## Bos taurus SV2A (Synaptic vesicle glycoprotein 2A)

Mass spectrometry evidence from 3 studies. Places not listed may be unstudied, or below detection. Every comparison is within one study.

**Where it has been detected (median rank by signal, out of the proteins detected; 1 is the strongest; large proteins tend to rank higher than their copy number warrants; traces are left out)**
- cerebral cortex [rank 300 of 1200 (1 study)]
- arcuate nucleus [rank 730 of 4300 (1 study)]

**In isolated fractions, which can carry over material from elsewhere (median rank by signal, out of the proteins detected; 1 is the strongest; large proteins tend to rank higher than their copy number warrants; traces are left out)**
- rod outer segments, membranes [rank 180 of 2900 (1 study)]